**Mus musculus Klk1b22 (Kallikrein 1-related peptidase b22)**

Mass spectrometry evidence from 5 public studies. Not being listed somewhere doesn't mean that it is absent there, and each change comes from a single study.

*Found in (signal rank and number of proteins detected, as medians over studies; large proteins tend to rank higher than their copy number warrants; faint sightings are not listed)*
• submandibular gland; no. 3 of 3600 (1 study)
• saliva; no. 58 of 2700 (1 study)
• feces (microbial community with Mus musculus); no. 140 of 310 (1 study)
• urine; no. 390 of 2000 (1 study)
• tear fluid; no. 500 of 1100 (1 study)